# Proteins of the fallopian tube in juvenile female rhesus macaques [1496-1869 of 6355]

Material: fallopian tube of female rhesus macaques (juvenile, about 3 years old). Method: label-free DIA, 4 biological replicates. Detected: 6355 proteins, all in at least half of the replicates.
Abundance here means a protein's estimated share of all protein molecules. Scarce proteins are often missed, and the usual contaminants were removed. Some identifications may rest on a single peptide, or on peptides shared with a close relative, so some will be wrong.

HRSP12 2-iminobutanoate/2-iminopropanoate deaminase [H9FNK5] [38 ppm]
A0A1D5Q3M8 [38 ppm]
AHNAK2 Protein AHNAK2 [H9FCV7] [38 ppm]
EGK_06529 Tripeptidyl-peptidase 1 [G7NE04] [38 ppm]
HTRA2 Serine protease HTRA2, mitochondrial [F6UNR7] [38 ppm]
A0A1D5QA61 [37 ppm]
GNAI3 G protein subunit alpha i3 [F6VL43] [37 ppm]
F7EW39 [37 ppm]
TOLLIP Toll-interacting protein [A0A1D5RG89] [37 ppm]
RNPEP Aminopeptidase B [A0A1D5Q912] [37 ppm]
CARHSP1 Calcium-regulated heat-stable protein 1 [F7F6H6] [37 ppm]
CD151 Tetraspanin [F7BM98] [37 ppm]
IMPA1 Inositol-1-monophosphatase [A0A1D5R7P5] [37 ppm]
F6SI36 [37 ppm]
TXNL1 Thioredoxin-like protein 1 [A0A1D5R8L9] [37 ppm]
VWF von Willebrand factor [A0A1D5R0L5] [37 ppm]
EGK_06964 Probable ATP-dependent RNA helicase DDX6 [G7NCD2] [37 ppm]
F7GF27 [37 ppm]
F7BNM4 [37 ppm]
SNX5 Sorting nexin [F7AE06] [37 ppm]
SGTA Small glutamine-rich tetratricopeptide repeat-containing protein alpha [F7FGF5] [37 ppm]
EGK_10759 Vasodilator-stimulated phosphoprotein [G7NMY2] [37 ppm]
TNFAIP8L3 TNF alpha induced protein 8 like 3 [F7D0A7] [37 ppm]
F7D524 [37 ppm, found in 2 of 4]
EGK_07119 Isobutyryl-CoA dehydrogenase, mitochondrial [G7ND70] [37 ppm]
A0A1D5QNC7 [37 ppm]
A0A1D5Q3T2 [37 ppm]
MBNL1 Muscleblind like splicing regulator 1 [A0A1D5R953] [37 ppm]
HYOU1 Hypoxia up-regulated protein 1 [H9ER73] [37 ppm]
A0A1D5QKA9 [37 ppm]
FSTL5 Follistatin-related protein 5 [A0A1D5Q1S9] [37 ppm]
SERPINF2 Serpin family F member 2 [F7BTD3] [37 ppm]
A0A1D5QE69 [37 ppm]
LAMTOR3 Ragulator complex protein LAMTOR3 [G7MTI2] [37 ppm]
HIBADH 3-hydroxyisobutyrate dehydrogenase [F6W2R9] [37 ppm]
XPNPEP1 Xaa-Pro aminopeptidase 1 [F6UTX4] [37 ppm]
F6W8L6 [37 ppm]
A0A1D5QI27 [37 ppm]
FARP1 FERM, ARHGEF and pleckstrin domain-containing protein 1 [G7NJI7] [37 ppm]
BTF3L4 Transcription factor BTF3 [G7MH02] [37 ppm]
A0A1D5R999 [37 ppm]
CISD2 CDGSH iron-sulfur domain-containing protein 2 [F6URX4] [37 ppm]
SSPN Sarcospan [A0A1D5R6U4] [37 ppm, found in 3 of 4]
CTBP1 C-terminal-binding protein 1 [A0A1D5RJE7] [37 ppm]
CHMP5 Charged multivesicular body protein 5 [F6TSB3] [37 ppm]
TBCE Tubulin-specific chaperone E [F6VBW2] [37 ppm, found in 2 of 4]
ALDH3A2 Aldehyde dehydrogenase [F7C1B5] [36 ppm]
A0A1I7Q478 [36 ppm, found in 3 of 4]
COPB1 Coatomer subunit beta [G7NDV5] [36 ppm]
ZNF185 Zinc finger protein 185 with LIM domain [A0A1D5RDV8] [36 ppm]
EIF2S3 protein-synthesizing GTPase [F7DQV0] [36 ppm]
DYNLRB2 Dynein light chain roadblock-type 2 [A0A1D5Q3W2] [36 ppm, found in 3 of 4]
PPCS Phosphopantothenate--cysteine ligase [F6ZGL8] [36 ppm]
NDRG1 N-myc downstream regulated 1 [F6SHZ8] [36 ppm]
PFKL 6-phosphofructokinase type B [A0A1D5QYR2] [36 ppm]
F6W8T6 [36 ppm]
LIN7C Protein lin-7 homolog [F7DL15] [36 ppm]
A0A1D5Q9J1 [36 ppm]
EGK_14422 Tubulin beta chain [G7MQH0] [36 ppm]
NDUFB3 NADH dehydrogenase [ubiquinone] 1 beta subcomplex subunit 3 [F6VFX1] [36 ppm, found in 3 of 4]
A0A1D5Q4G7 [36 ppm]
A0A1D5Q6B6 Large ribosomal subunit protein eL24 [36 ppm]
NMT1 Glycylpeptide N-tetradecanoyltransferase [A0A1D5QTZ0] [36 ppm]
LOC711174 Large ribosomal subunit protein eL21 [F7ABL3] [36 ppm]
AP2A2 AP-2 complex subunit alpha [H9Z5S3] [36 ppm]
PDAP1 PDGFA associated protein 1 [F7BKG0] [36 ppm]
ATP6V1A V-type proton ATPase catalytic subunit A [F7HT50] [36 ppm]
GAR1 H/ACA ribonucleoprotein complex subunit [F7HTU1] [36 ppm]
IAH1 Isoamyl acetate-hydrolyzing esterase 1 homolog [F7EV90] [36 ppm]
LEMD2 LEM domain-containing protein 2 [F7E2J4] [36 ppm]
F7BA16 [36 ppm]
RAB1A RAB1A, member RAS onco family [F7E770] [36 ppm]
Mamu-A MHC class I antigen [D8WRK2] [36 ppm]
GRHPR Glyoxylate reductase/hydroxypyruvate reductase [H9G201] [35 ppm]
TMX1 Thioredoxin-related transmembrane protein 1 [F7FWZ6] [35 ppm]
TMEM11 Transmembrane protein 11 [F6UDS1] [35 ppm]
NUCB1 Nucleobindin-1 [F6ZVE3] [35 ppm]
CAMK2G calcium/calmodulin-dependent protein kinase [A0A1D5RJS6] [35 ppm]
ATP5PF ATP synthase peripheral stalk subunit F6, mitochondrial [A0A1D5QZG5] [35 ppm]
F6VSH3 [35 ppm]
A0A1D5R3Z1 [35 ppm]
GCN1 Stalled ribosome sensor GCN1 [A0A1D5REV1] [35 ppm]
LMCD1 LIM and cysteine-rich domains protein 1 [G7MKT4] [35 ppm]
A0A1D5Q0P9 [35 ppm]
NDUFA13 NADH dehydrogenase [ubiquinone] 1 alpha subcomplex subunit 13 [H9FH43] [35 ppm]
CHI3L1 Chitinase-3-like protein 1 [F7EL64] [35 ppm]
GRB2 Growth factor receptor-bound protein 2 [G7NGP6] [35 ppm]
F7DT48 [35 ppm]
WASF2 Wiskott-Aldrich syndrome protein family member [F7E520] [35 ppm]
EGK_08895 Protein kinase C alpha type [G7NJA9] [35 ppm]
A0A1D5QDL5 [35 ppm]
CHMP1B Charged multivesicular body protein 1b [H9EQ92] [35 ppm]
GPD2 Glycerol-3-phosphate dehydrogenase [A0A1D5RJ98] [35 ppm]
EGK_12823 Ubiquinone biosynthesis protein [G7NPU6] [35 ppm]
EGK_14006 Armadillo repeat-containing protein 10 [G7MM19] [35 ppm]
LPP LIM domain containing preferred translocation partner in lipoma [A0A1D5RF40] [35 ppm, found in 3 of 4]
A0A1D5QLA4 [35 ppm]
CACNA2D1 Voltage-dependent calcium channel subunit alpha-2/delta-1 [H9F8U9] [35 ppm]
PEPD Xaa-Pro dipeptidase [G7NLG9] [34 ppm]
RAVER1 Ribonucleoprotein PTB-binding 1 [F6TPA3] [34 ppm]
A0A1D5Q208 [34 ppm, found in 3 of 4]
NHP2 H/ACA ribonucleoprotein complex subunit 2 [I0FLZ7] [34 ppm]
Mamu-B MHC class I antigen [D2CK88] [34 ppm]
PPM1A Protein phosphatase 1A [A0A1D5QCM8] [34 ppm]
RARS1 Arginine--tRNA ligase, cytoplasmic [F7ED88] [34 ppm]
ABCA8 ATP binding cassette subfamily A member 8 [A0A1D5QKQ4] [34 ppm]
SBDS Ribosome maturation protein SBDS [G7MP28] [34 ppm]
HPCAL1 Hippocalcin-like protein 1 [F6ZAW8] [34 ppm]
A0A1D5QHI0 [34 ppm]
MCU Calcium uniporter protein [A0A1D5QDI3] [34 ppm]
CSRP2 Cysteine and glycine-rich protein 2 [H9ENY8] [34 ppm]
ABI3BP ABI family member 3 binding protein [F7HFX2] [34 ppm]
ACTR1A Actin related protein 1A [F7HIJ6] [34 ppm]
PSMB3 Proteasome subunit beta [F7EIY0] [34 ppm]
HARS1 Histidine--tRNA ligase, cytoplasmic [G7MUZ2] [34 ppm]
IRF2BP2 Interferon regulatory factor 2 binding protein 2 [H9Z8K7] [34 ppm]
SNX9 Sorting nexin [A0A1D5QX94] [34 ppm]
A0A1D5QC82 [34 ppm]
RAB21 Ras-related protein Rab-21 [A0A1D5QIE2] [34 ppm]
SNX2 Sorting nexin-2 [F7CPF6] [34 ppm]
PTER N-acetyltaurine hydrolase [A0A1D5QTI2] [34 ppm]
BOLA1 BolA-like protein 1 [F7FGU2] [34 ppm]
MARC2 Mitochondrial amidoxime reducing component 2 [F6SCU0] [34 ppm]
OVGP1 Methylosome protein WDR77 [A0A1D5R6U3] [34 ppm]
OPA1 Dynamin-like GTPase OPA1, mitochondrial [A0A1D5QJA5] [33 ppm]
CROCC2 Ciliary rootlet coiled-coil, rootletin family member 2 [A0A1D5Q0C3] [33 ppm, found in 3 of 4]
MACROD1 MACRO domain-containing protein 1 [H9F507] [33 ppm]
CBX3 Chromobox 3 [A0A1D5R706] [33 ppm]
SEC31A Protein transport protein Sec31A [F6WSK8] [33 ppm]
NUDT4 diphosphoinositol-polyphosphate diphosphatase [H9EU90] [33 ppm]
CORO1A Coronin [G7NQK0] [33 ppm]
TJP1 Zona occludens protein 1 [H9FZ35] [33 ppm]
CYB5B Cytochrome b5 type B [A0A1D5QJT8] [33 ppm]
A0A1D5RF77 [33 ppm]
FKBP9 peptidylprolyl isomerase [F7HEF9] [33 ppm]
SMU1 WD40 repeat-containing protein SMU1 [F6WPA8] [33 ppm]
F6XVV5 [33 ppm]
ERAP1 Aminopeptidase [A0A1D5Q8U0] [33 ppm]
MAPK3 Mitogen-activated protein kinase [H9F856] [33 ppm]
RAB18 Ras-related protein Rab-18 [A0A1D5QMG4] [33 ppm]
HSDL2 Hydroxysteroid dehydrogenase-like protein 2 [F6PT11] [33 ppm]
LOC114669858 Creatine kinase U-type, mitochondrial [F7B6Y1] [33 ppm]
D2HGDH D-2-hydroxyglutarate dehydrogenase, mitochondrial [F6YN82] [33 ppm]
BCKDHB 3-methyl-2-oxobutanoate dehydrogenase (2-methylpropanoyl-transferring) [F6QJG4] [33 ppm]
A0A1D5QW71 [33 ppm]
CPQ Carboxypeptidase Q [H9FNP5] [33 ppm]
NAE1 NEDD8-activating enzyme E1 regulatory subunit [F6RFF8] [33 ppm]
AIMP2 Aminoacyl tRNA synthase complex-interacting multifunctional protein 2 [G7MNN1] [33 ppm]
A0A1D5R0R4 [33 ppm]
DTNA Dystrobrevin [A0A1D5Q0U9] [33 ppm]
LTN1 E3 ubiquitin-protein ligase listerin [F6S7U8] [33 ppm]
EGK_06231 182 kDa tankyrase-1-binding protein [G7NDB3] [33 ppm]
DCTN3 Dynactin subunit 3 [F7HC42] [33 ppm]
IARS Isoleucine--tRNA ligase, cytoplasmic [H9EVI5] [33 ppm]
A0A1D5R519 [33 ppm]
CLEC3B C-type lectin domain family 3 member B [F6T0W5] [33 ppm]
EGK_06285 Mitochondrial carrier homolog 2 [G7NDF0] [33 ppm]
NUDT5 ADP-sugar pyrophosphatase [A0A1D5Q9Q5] [33 ppm]
NAPA Alpha-soluble NSF attachment protein [F6Z997] [33 ppm]
EGK_16567 Microtubule-associated protein 1B [G7MU92] [33 ppm]
EGK_03765 Integrin alpha-7 [G7N795] [33 ppm]
PFDN2 Prefoldin subunit 2 [F6V169] [33 ppm]
LAMB3 Laminin subunit beta-3 [A0A1D5QHV8] [33 ppm]
GNG10 Guanine nucleotide-binding protein subunit gamma [A0A1D5RGW5] [33 ppm]
SEC23B Protein transport protein SEC23 [G7N322] [33 ppm]
F6VB85 [33 ppm]
RAB10 small monomeric GTPase [G7N9K6] [33 ppm]
A0A1D5QZD8 [32 ppm]
VARS1 Valine--tRNA ligase [G7MRK4] [32 ppm]
I2CYY2 [32 ppm]
MGMT Methylated-DNA--protein-cysteine methyltransferase [F7B443] [32 ppm]
GET3 Guided entry of tail-anchored proteins factor 3, ATPase [A0A1D5QW63] [32 ppm]
VCAN Versican core protein [F7C5T5] [32 ppm]
ADSL Adenylosuccinate lyase [H9F8L9] [32 ppm]
EGK_04259 Cytochrome c oxidase subunit [G7N5T5] [32 ppm, found in 3 of 4]
USP7 Ubiquitin carboxyl-terminal hydrolase 7 [F6S6E3] [32 ppm]
EGK_00378 Serine/arginine-rich splicing factor 10 [G7MHN1] [32 ppm]
A0A1D5Q579 [32 ppm]
A0A1D5QTJ0 [32 ppm]
A0A1D5RHB7 [32 ppm]
F7CSP8 [32 ppm]
THSD7A Thrombospondin type-1 domain-containing protein 7A [H9FRB2] [32 ppm]
SERPINF1 Serpin family F member 1 [F6ZGR2] [32 ppm]
F6W2W2 [32 ppm]
A0A1D5QBY4 [32 ppm]
SNRNP40 U5 small nuclear ribonucleoprotein 40 kDa protein [F6SV59] [32 ppm]
F6SYK8 [32 ppm, found in 3 of 4]
ABI2 Abl interactor 2 [A0A1D5QAQ1] [32 ppm]
EPB41L1 Erythrocyte membrane protein band 4.1 like 1 [F6PK61] [32 ppm]
KLC4 Kinesin light chain [F7G101] [32 ppm]
UBE2D1 E2 ubiquitin-conjugating enzyme [G7N2F6] [32 ppm]
A0A1D5QL96 [32 ppm]
MUC1 Mucin 1, cell surface associated [A0A1D5Q923] [32 ppm]
ATP6V0D1 V-type proton ATPase subunit [A0A1D5RDE4] [32 ppm]
TECR Very-long-chain enoyl-CoA reductase [H9F221] [32 ppm]
SPACA9 Sperm acrosome associated 9 [G7NFH1] [32 ppm, found in 3 of 4]
A0A1D5Q8L9 [31 ppm]
EGK_08523 Medium-chain acyl-CoA ligase ACSF2, mitochondrial [G7NHG6] [31 ppm]
NDUFA5 NADH dehydrogenase [ubiquinone] 1 alpha subcomplex subunit 5 [I0FJB7] [31 ppm]
A0A1D5QEX3 [31 ppm]
EIF2B1 Translation initiation factor eIF2B subunit alpha [H9ETU6] [31 ppm]
EGK_19726 SEC24 homolog C, COPII coat complex component [G7N256] [31 ppm]
EIF3D Eukaryotic translation initiation factor 3 subunit D [A0A1D5Q459] [31 ppm]
A0A1D5R4Q7 [31 ppm]
EGK_12173 Dynein light intermediate chain [G7MK02] [31 ppm]
A0A1D5QX89 [31 ppm]
SF3A3 Splicing factor 3A subunit 3 [G7MFY2] [31 ppm]
AHSA1 Activator of 90 kDa heat shock protein ATPase homolog 1 [A0A1D5QXA8] [31 ppm]
THEM4 Acyl-coenzyme A thioesterase THEM4 [F7CSA1] [31 ppm]
STX7 Syntaxin-7 [F7ATP9] [31 ppm]
A0A1D5QB71 [31 ppm]
CP Ceruloplasmin [F7GFB4] [31 ppm]
EGK_11856 Methylcrotonoyl-CoA carboxylase subunit alpha, mitochondrial [G7MJ71] [31 ppm]
COPG1 Coatomer subunit gamma [F6Z238] [31 ppm]
NIT1 Deaminated glutathione amidase [F6V145] [31 ppm]
F7EEB8 [31 ppm]
A0A0H4LJP2 Immunglobulin light chain variable region [31 ppm, found in 3 of 4]
ADSS2 Adenylosuccinate synthetase isozyme 2 [F7HTL0] [31 ppm]
CRABP2 Cellular retinoic acid-binding protein 2 [F7AFL8] [31 ppm]
PRPSAP2 Phosphoribosyl pyrophosphate synthase-associated protein 2 [G8F168] [31 ppm]
A0A1D5Q263 [31 ppm, found in 3 of 4]
COPS5 COP9 signalosome complex subunit 5 [F7H142] [31 ppm]
PSMD6 26S proteasome non-ATPase regulatory subunit 6 [F7GFM2] [31 ppm]
A0A1D5QTR6 [31 ppm]
CKM Creatine kinase M-type [F6ZLQ5] [31 ppm]
SLPI WAP four-disulfide core domain protein 5 [A4K2T7] [31 ppm, found in 3 of 4]
A0A1D5QFL2 [31 ppm]
F7H5B5 [31 ppm]
PDK3 Protein-serine/threonine kinase [A0A1D5Q6T5] [31 ppm]
PSMD11 26S proteasome non-ATPase regulatory subunit 11 [G7NGU5] [31 ppm]
COX7C Cytochrome c oxidase subunit 7C, mitochondrial [A0A1D5QG74] [31 ppm]
MLF1 Myeloid leukemia factor 1 [H9FUL1] [30 ppm, found in 3 of 4]
SEPHS1 Selenide, water dikinase 1 [H9Z6J2] [30 ppm]
PSTPIP2 Proline-serine-threonine phosphatase interacting protein 2 [A0A1D5QEP0] [30 ppm]
PABPC4 Polyadenylate-binding protein [F6QKA5] [30 ppm]
TES Testin [F7ERF2] [30 ppm]
EGK_03952 Tropomyosin alpha-3 chain [G7N7Q2] [30 ppm, found in 2 of 4]
DPY30 Protein dpy-30 homolog [F7GJI8] [30 ppm]
EPHX2 Bifunctional epoxide hydrolase 2 [H9FR42] [30 ppm]
GARS1 Glycine--tRNA ligase [H9FSS9] [30 ppm]
GM2A Ganglioside GM2 activator [A0A1D5RJB7] [30 ppm]
CCAR1 Cell division cycle and apoptosis regulator protein 1 [F6TNW6] [30 ppm]
MGST3 Glutathione S-transferase 3, mitochondrial [F7B1G5] [30 ppm]
F7FQN1 [30 ppm]
LOC714001 Histone H2B [F6TWY4] [30 ppm]
GCLC Glutamate--cysteine ligase [F7EZ43] [30 ppm]
ITLN1 Intelectin 1 [F7AB32] [30 ppm]
EGK_12517 Serine/threonine-protein phosphatase CPPED1 [G7NPP1] [30 ppm]
IGF2R Cation-independent mannose-6-phosphate receptor [F6RDI1] [30 ppm]
NDUFA12 NADH dehydrogenase [ubiquinone] 1 alpha subcomplex subunit 12 [A0A1D5R6K9] [30 ppm]
SEC22B Vesicle-trafficking protein SEC22b [F7DJM1] [30 ppm]
ADD3 Gamma-adducin isoform b [H9EUT6] [30 ppm]
ACSBG1 Long-chain-fatty-acid--CoA ligase ACSBG1 [F7H718] [30 ppm]
A0A1D5R7B1 [30 ppm]
HGS Hepatocyte growth factor-regulated tyrosine kinase substrate [F7EWU7] [30 ppm]
EGK_05600 Testis specific 10 [G7NAQ9] [30 ppm]
EXOC4 Exocyst complex component Sec8 [G7MME5] [30 ppm]
COPS7A COP9 signalosome complex subunit 7a [F6X4K2] [30 ppm]
YARS1 Tyrosine--tRNA ligase [G7MI96] [30 ppm]
SF3B6 Splicing factor 3B subunit 6 [A0A1D5RF54] [30 ppm]
MTMR9 Myotubularin-related protein 9 [G7N0I0] [30 ppm]
HSD17B11 Estradiol 17-beta-dehydrogenase 11 [I0FSA5] [30 ppm]
PIKFYVE 1-phosphatidylinositol 3-phosphate 5-kinase [F6UUQ5] [29 ppm, found in 3 of 4]
G6PD Glucose-6-phosphate 1-dehydrogenase [F7HRU0] [29 ppm]
MTFR1L Mitochondrial fission regulator [F7BDG9] [29 ppm]
A0A1D5RB04 [29 ppm]
KANSL1L Long-chain specific acyl-CoA dehydrogenase, mitochondrial [G7N8T6] [29 ppm]
EGK_14797 Man1/Src1-like C-terminal domain-containing protein [G7MRR3] [29 ppm]
HEBP2 Heme-binding protein 2 [F7H872] [29 ppm]
USO1 General vesicular transport factor p115 [H9ERT9] [29 ppm]
A0A1D5Q150 [29 ppm]
SCRN1 Secernin-1 isoform a [H9EW42] [29 ppm]
ANK3 Ankyrin 3 [F7EBU2] [29 ppm]
GNPDA1 Glucosamine-6-phosphate isomerase [G7MVC5] [29 ppm]
PSMD13 26S proteasome non-ATPase regulatory subunit 13 [H9FXJ0] [29 ppm]
EGK_21164 Ig-like domain-containing protein [G8F1B6] [29 ppm, found in 2 of 4]
W5QVR7 Complement factor H-related 3-like protein [29 ppm, found in 3 of 4]
PCYT2 ethanolamine-phosphate cytidylyltransferase [A0A1D5R1D5] [29 ppm]
GART Trifunctional purine biosynthetic protein adenosine-3 [F7GSL0] [29 ppm]
POLR2D DNA-directed RNA polymerase II subunit RPB4 [F6V9J1] [29 ppm]
PRTFDC1 Hypoxanthine phosphoribosyltransferase [F6YAY4] [29 ppm]
COPS6 COP9 signalosome complex subunit 6 [F6YPF9] [29 ppm]
EGK_00179 V-SNARE coiled-coil homology domain-containing protein [G7MGK9] [29 ppm]
A0A1D5QJB5 [29 ppm]
PLCH1 Phosphoinositide phospholipase C [F7H663] [29 ppm, found in 3 of 4]
PDCD10 Programmed cell death 10 [F6V3C0] [29 ppm]
HSPB7 Heat shock protein beta-7 [F7FWW2] [29 ppm, found in 3 of 4]
TOP2B DNA topoisomerase 2 [A0A1D5R7M0] [29 ppm]
EGK_09327 Importin subunit alpha [G7NK53] [29 ppm, found in 3 of 4]
DIAPH2 Diaphanous related formin 2 [F7HNB9] [29 ppm]
EGK_08185 Netrin-1 [G7NIQ8] [29 ppm]
PSMB5 Proteasome subunit beta [G7MX33] [29 ppm]
RAB19 Ras-related protein Rab-19 [F7CXP9] [29 ppm]
I2CT87 [28 ppm]
ACAT2 Acetyl-CoA acetyltransferase 2 [F6TAZ6] [28 ppm]
PTPMT1 Phosphatidylglycerophosphatase and protein-tyrosine phosphatase 1 [F6ZLY2] [28 ppm]
SLC25A12 Calcium-binding mitochondrial carrier protein Aralar1 [F7F2U3] [28 ppm]
TTLL12 Tubulin--tyrosine ligase-like protein 12 [H9F929] [28 ppm]
EGK_17426 Microtubule associated protein 1A [G7MX09] [28 ppm]
HEXB Beta-hexosaminidase [F7FNG8] [28 ppm]
WBP11 WW domain-binding protein 11 [F6S9X4] [28 ppm]
PPP1R12C Protein phosphatase 1 regulatory subunit 12C [H9F411] [28 ppm]
EGK_20910 Triosephosphate isomerase [G7NRD3] [28 ppm]
MEIS1 Homeobox protein Meis1 [F6UJJ2] [28 ppm]
HSPA1A Heat shock 70 kDa protein 1A/1B [H9F6A4] [28 ppm, found in 3 of 4]
PSMD1 26S proteasome non-ATPase regulatory subunit 1 [H9FXF7] [28 ppm]
PLCD1 Phosphoinositide phospholipase C [F6SRP9] [28 ppm]
F6ZD52 [28 ppm]
F7CYX8 [28 ppm]
TIAL1 TIA1 cytotoxic granule associated RNA binding protein like 1 [F7ELH3] [28 ppm]
ND3 NADH-ubiquinone oxidoreductase chain 3 [A0A088CEX5] [28 ppm]
EGK_03108 NADH dehydrogenase [ubiquinone] 1 alpha subcomplex subunit 6 [G7N433] [28 ppm]
F6Z678 [28 ppm]
MPZ Myelin protein P0 [F7DA08] [28 ppm]
MTAP S-methyl-5'-thioadenosine phosphorylase [F6RQL9] [28 ppm]
F7D9J7 [28 ppm]
ATL3 Atlastin GTPase 3 [H9FSM0] [28 ppm]
HDLBP Vigilin [F6R400] [28 ppm]
ERI3 ERI1 exoribonuclease 3 [F6PT31] [28 ppm]
F6WNP1 [28 ppm]
ABHD10 Palmitoyl-protein thioesterase ABHD10, mitochondrial [G7MK52] [28 ppm]
DNAH9 Dynein axonemal heavy chain 9 [A0A1D5QWB8] [28 ppm, found in 3 of 4]
RAB23 Ras-related protein Rab-23 [F7GNA6] [28 ppm]
IFT172 Intraflagellar transport protein 172 homolog [G7N9P5] [28 ppm]
A0A1D5QXN2 [28 ppm]
Mamu-DRA1 MHC class II antigen [B3KYU0] [28 ppm]
EGK_06034 ADP-ribosylation factor-like protein 2 [G7NCG8] [28 ppm]
MARS1 Methionine--tRNA ligase, cytoplasmic [F6WGN2] [28 ppm]
CLDN3 Claudin [F6RQF6] [28 ppm]
SCO1 Protein SCO1 homolog, mitochondrial [F6SYX2] [28 ppm]
NFIC Nuclear factor 1 [A0A1D5RF27] [28 ppm]
A0A1D5RAV0 [28 ppm]
NPLOC4 Nuclear protein localization protein 4 homolog [A0A1D5R7R2] [28 ppm]
SORD Sorbitol dehydrogenase [F6XVN0] [28 ppm]
LPCAT2 Lysophosphatidylcholine acyltransferase 2 [A0A1D5Q5F4] [28 ppm]
EGK_19037 RPE-spondin [G7MZJ3] [28 ppm]
EGK_17428 Creatine kinase U-type, mitochondrial [G7MX10] [28 ppm, found in 3 of 4]
DTD1 D-aminoacyl-tRNA deacylase [F6SFP9] [28 ppm]
LOC100425930 Tryptase delta 1 [F7DRM2] [28 ppm]
GMPPA Mannose-1-phosphate guanylyltransferase regulatory subunit alpha [A0A1D5QED6] [28 ppm]
PAK2 non-specific serine/threonine protein kinase [F7GWI2] [28 ppm]
GSPT1 G1 to S phase transition 1 [A0A1D5QHP9] [28 ppm]
A0A1D5Q742 [28 ppm, found in 3 of 4]
AIP peptidylprolyl isomerase [F7H7B6] [28 ppm]
TRIM25 E3 ubiquitin/ISG15 ligase TRIM25 [F6VU89] [28 ppm]
EGK_15956 All-trans-retinol dehydrogenase [NAD(+)] ADH7 [G7MTH6] [28 ppm]
TEK receptor protein-tyrosine kinase [H9FBY8] [28 ppm]
A0A1D5R6T2 [27 ppm]
A0A1D5QUD4 [27 ppm]
A0A1D5Q8Z6 [27 ppm]
NCKAP1 Nck-associated protein 1 [F7BW72] [27 ppm]
A0A1D5Q9F0 [27 ppm]
EGK_09938 Endophilin-A2 [G7NLX0] [27 ppm]
EGK_17842 Protein unc-45 homolog A [G7MVZ2] [27 ppm]
CD2AP CD2 associated protein [F7ELX5] [27 ppm]
BAG2 BAG family molecular chaperone regulator 2 [F7DMF0] [27 ppm]
A0A1D5R0S2 [27 ppm, found in 3 of 4]
BPHL Biphenyl hydrolase like [F6THD9] [27 ppm]
CNP 2',3'-cyclic-nucleotide 3'-phosphodiesterase [A0A1D5R6V1] [27 ppm]
EGK_20226 CD99 antigen [G7NS08] [27 ppm]
LRRN4CL LRRN4 C-terminal like [F6RVC6] [27 ppm]
FOXK1 Forkhead box protein K1 [F6WXZ2] [27 ppm]
LRRFIP2 Leucine-rich repeat flightless-interacting protein 2 [A0A1D5R5D4] [27 ppm]
PNN Pinin [G7MXN2] [27 ppm]
A0A1D5QR02 [27 ppm]
F6R5H2 [27 ppm]
EGK_01256 26S proteasome non-ATPase regulatory subunit 4 [G7MDK1] [27 ppm]
A0A1D5QGA4 [27 ppm, found in 3 of 4]
AFAP1L2 Actin filament-associated protein 1-like 2 [A0A1D5RGB8] [27 ppm]
RCN2 Reticulocalbin-3 [A0A1D5QPK9] [27 ppm, found in 3 of 4]
LRRC59 Leucine-rich repeat-containing protein 59 [F7HBZ3] [27 ppm]
GNB4 G protein subunit beta 4 [F6ZIZ9] [27 ppm]
EGK_11165 SCAN box domain-containing protein [G7NP15] [27 ppm]
ACTN2 F-actin cross-linking protein [F7GBD5] [27 ppm]